Immunoglobulin superfamily containing leucine rich repeat (ISLR) in Felis catus

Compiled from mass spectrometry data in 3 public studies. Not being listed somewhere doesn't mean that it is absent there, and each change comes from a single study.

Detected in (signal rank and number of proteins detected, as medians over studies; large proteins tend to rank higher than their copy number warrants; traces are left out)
blood serum | #220 of 1600 (1 study)
urine | #110 of 200 (1 study)
connective tissue | #740 of 1800 (1 study)